NCU00414 (adenosine kinase), Neurospora crassa

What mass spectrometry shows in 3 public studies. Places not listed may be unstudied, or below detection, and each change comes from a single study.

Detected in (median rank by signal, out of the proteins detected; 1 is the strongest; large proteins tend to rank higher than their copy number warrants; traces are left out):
conidia	no. 230 of 3600 (1 study)
cultured cells	no. 230 of 3200 (2 studies, 210 to 260)
mycelium	no. 310 of 3600 (1 study)